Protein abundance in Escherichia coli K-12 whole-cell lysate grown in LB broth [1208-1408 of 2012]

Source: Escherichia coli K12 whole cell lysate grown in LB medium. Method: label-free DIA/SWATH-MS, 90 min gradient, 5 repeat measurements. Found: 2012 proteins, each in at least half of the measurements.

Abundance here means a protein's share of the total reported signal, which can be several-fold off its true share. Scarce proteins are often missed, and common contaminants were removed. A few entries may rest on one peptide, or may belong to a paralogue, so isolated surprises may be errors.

yfcF [P77544]: 28 ppm; speD [P0A7F6]: 28 ppm; cutC [P67826]: 27 ppm; sdhC [P69054]: 27 ppm; entB [P0ADI4]: 27 ppm; yhbW [P0ADV5]: 27 ppm; dhaM [P37349]: 27 ppm; csdE [P0AGF2]: 27 ppm; tamB [P39321]: 27 ppm; btsR [P0AFT5]: 27 ppm; rlmN [P36979]: 27 ppm; rihA [P41409]: 27 ppm.
uspC [P46888]: 27 ppm; grxA [P68688]: 27 ppm; lpxM [P24205]: 27 ppm; tgt [P0A847]: 27 ppm; kdsC [P0ABZ4]: 27 ppm; hisQ [P52094]: 26 ppm; mdoD [P40120]: 26 ppm; elaA [P0AEH3]: 26 ppm; rsmG [P0A6U5]: 26 ppm; ycjX [P76046]: 26 ppm; ptrA [P05458]: 26 ppm; ybeY [P0A898]: 26 ppm.
iaaA [P37595]: 25 ppm; tnaB [P23173]: 25 ppm; yedF [P0AA31]: 25 ppm; zipA [P77173]: 25 ppm; yehZ [P33362]: 25 ppm; yfcD [P65556]: 25 ppm; lipB [P60720]: 25 ppm; uxaC [P0A8G3]: 25 ppm; narP [P31802]: 25 ppm; wzzE [P0AG00]: 25 ppm; ygeA [P03813]: 25 ppm; lasT [P37005]: 25 ppm.
mtr [P0AAD2]: 25 ppm; yciF [P21362]: 25 ppm; rof [P0AFW8]: 25 ppm; alr [P0A6B4]: 25 ppm; gppA [P25552]: 25 ppm; ydbK [P52647]: 24 ppm; nlpE [P40710]: 24 ppm; mak [P23917]: 24 ppm; yafJ [Q47147]: 24 ppm; ubiG [P17993]: 24 ppm; cnu [P64467]: 24 ppm; ycbX [P75863]: 24 ppm.
tcdA [Q46927]: 24 ppm; wecE [P27833]: 24 ppm; iclR [P16528]: 24 ppm; rluF [P32684]: 24 ppm; phoB [P0AFJ5]: 23 ppm; secF [P0AG93]: 23 ppm; queE [P64554]: 23 ppm; ycfH [P0AFQ7]: 23 ppm; selA [P0A821]: 23 ppm; ybgS [P0AAV6]: 23 ppm; miaA [P16384]: 23 ppm; aroL [P0A6E1]: 23 ppm.
rihC [P22564]: 23 ppm; pdxA [P19624]: 23 ppm; waaA [P0AC75]: 23 ppm; nudF [Q93K97]: 23 ppm; evgA [P0ACZ4]: 23 ppm; pcm [P0A7A5]: 23 ppm; ybaL [P39830]: 23 ppm; hybC [P0ACE0]: 23 ppm; yghA [P0AG84]: 23 ppm; treA [P13482]: 23 ppm; asmA [P28249]: 23 ppm; menC [P29208]: 23 ppm.
ybhK [P75767]: 22 ppm; glcG [P0AEQ1]: 22 ppm; ompX [P0A917]: 22 ppm; ilvH [P00894]: 22 ppm; rsmE [P0AGL7]: 22 ppm; ycbZ [P75867]: 22 ppm; psiF [P0AFM4]: 22 ppm; ydiH [P64476]: 22 ppm; yebE [P33218]: 22 ppm; speG [P0A951]: 22 ppm; mlaF [P63386]: 22 ppm; fadH [P42593]: 22 ppm.
gltL [P0AAG3]: 22 ppm; hexR [P46118]: 22 ppm; yjgM [P39337]: 21 ppm; gloB [P0AC84]: 21 ppm; spoT [P0AG24]: 21 ppm; tehB [P25397]: 21 ppm; rpiB [P37351]: 21 ppm; deaD [P0A9P6]: 21 ppm; fucU [P0AEN8]: 21 ppm; sdhE [P64559]: 21 ppm; ynfB [P76170]: 21 ppm; argT [P09551]: 21 ppm.
dxr [P45568]: 21 ppm; ybbO [P0AFP4]: 21 ppm; arsC [P0AB96]: 21 ppm; yeiG [P33018]: 21 ppm; hrpA [P43329]: 20 ppm; ydgJ [P77376]: 20 ppm; apaH [P05637]: 20 ppm; truB [P60340]: 20 ppm; wecB [P27828]: 20 ppm; srlD [P05707]: 20 ppm; iscX [P0C0L9]: 20 ppm; rimJ [P0A948]: 20 ppm.
ypfJ [P64429]: 20 ppm; panE [P0A9J4]: 20 ppm; gsk [P0AEW6]: 20 ppm; tesA [P0ADA1]: 20 ppm; ynjE [P78067]: 20 ppm; glnG [P0AFB8]: 20 ppm; ydeN [P77318]: 20 ppm; cysM [P16703]: 20 ppm; lolB [P61320]: 20 ppm; yggS [P67080]: 20 ppm; yeiE [P0ACR4]: 20 ppm; hscB [P0A6L9]: 19 ppm.
aidB [P33224]: 19 ppm; lrhA [P36771]: 19 ppm; tdk [P23331]: 19 ppm; metN [P30750]: 19 ppm; ygiB [P0ADT2]: 19 ppm; rna [P21338]: 19 ppm; yejM [P0AD27]: 19 ppm; yeiR [P33030]: 19 ppm; rsmD [P0ADX9]: 19 ppm; lplA [P32099]: 19 ppm; aas [P31119]: 19 ppm; ybhA [P21829]: 19 ppm.
patA [P42588]: 19 ppm; yhhW [P46852]: 19 ppm; cysD [P21156]: 19 ppm; allE [P75713]: 19 ppm; cydC [P23886]: 18 ppm; yagE [P75682]: 18 ppm; sbmC [P33012]: 18 ppm; lolC [P0ADC3]: 18 ppm; ubiF [P75728]: 18 ppm; dnaG [P0ABS5]: 18 ppm; tcyN [P37774]: 18 ppm; tyrA [P07023]: 18 ppm.
hcaD [P77650]: 18 ppm; sdaB [P30744]: 18 ppm; yeaO [P76243]: 18 ppm; matP [P0A8N0]: 18 ppm; fdnH [P0AAJ3]: 18 ppm; thrB [P00547]: 18 ppm; cspD [P0A968]: 18 ppm; ampC [P00811]: 18 ppm; glnE [P30870]: 18 ppm; ravA [P31473]: 18 ppm; rffH [P61887]: 18 ppm; gcvR [P0A9I3]: 18 ppm.
ygjR [P42599]: 18 ppm; nfi [P68739]: 18 ppm; trmA [P23003]: 18 ppm; yciH [P08245]: 18 ppm; glnD [P27249]: 18 ppm; dppD [P0AAG0]: 18 ppm; ispU [P60472]: 17 ppm; tusE [P0AB18]: 17 ppm; ydcI [P77171]: 17 ppm; nudJ [P0AEI6]: 17 ppm; ybhB [P12994]: 17 ppm; yccF [P0AB12]: 17 ppm.
amiC [P63883]: 17 ppm; xylR [P0ACI3]: 17 ppm; macA [P75830]: 17 ppm; ylaC [P0AAS0]: 17 ppm; kgtP [P0AEX3]: 17 ppm; argD [P18335]: 17 ppm; ypeA [P76539]: 17 ppm; ilvI [P00893]: 17 ppm; rdsA [P37631]: 17 ppm; ppiA [P0AFL3]: 17 ppm; aroF [P00888]: 17 ppm; sufS [P77444]: 17 ppm.
gudD [P0AES2]: 17 ppm; tatB [P69425]: 17 ppm; ubiB [P0A6A0]: 17 ppm; ygfF [P52037]: 17 ppm; prlF [P15373]: 16 ppm; fadD [P69451]: 16 ppm; lgt [P60955]: 16 ppm; hemD [P09126]: 16 ppm; araF [P02924]: 16 ppm; rlmH [P0A8I8]: 16 ppm; rsfS [P0AAT6]: 16 ppm; ubiJ [P0ADP7]: 16 ppm.
ybjS [P75821]: 16 ppm; cmoM [P36566]: 16 ppm; tamA [P0ADE4]: 16 ppm; fetA [P77279]: 16 ppm; leuB [P30125]: 16 ppm; dapE [P0AED7]: 16 ppm; mltA [P0A935]: 16 ppm; bioD2 [P0A6E9]: 16 ppm; mnmG [P0A6U3]: 15 ppm.